Title: rplM (50S ribosomal protein L13), Citrobacter rodentium [D2TP54]

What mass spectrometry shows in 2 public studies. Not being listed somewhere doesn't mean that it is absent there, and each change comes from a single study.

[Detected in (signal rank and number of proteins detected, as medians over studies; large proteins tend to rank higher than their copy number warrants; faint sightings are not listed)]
• colon epithelium (Mus musculus with Citrobacter rodentium) | no. 3300 of 6300 (1 study)

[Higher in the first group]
• wild-type C. rodentium-attached cells (6 dpi) vs uninfected — EpCAM+ colonic epithelial cells sorted from distal colon of C57BL/6 mice — 18x (n=3)
• CRM12 C. rodentium-attached cells (6 dpi) vs uninfected — EpCAM+ colonic epithelial cells sorted from distal colon of C57BL/6 mice — 6.1x (n=3)
• C. rodentium-attached vs non-attached cells, wild-type infection at 6 dpi — EpCAM+ colonic epithelial cells sorted from distal colon of C57BL/6 mice — 11x (n=3)
• C. rodentium-attached vs non-attached cells, CRM12 infection at 6 dpi — EpCAM+ colonic epithelial cells sorted from distal colon of C57BL/6 mice — 3.8x (n=3)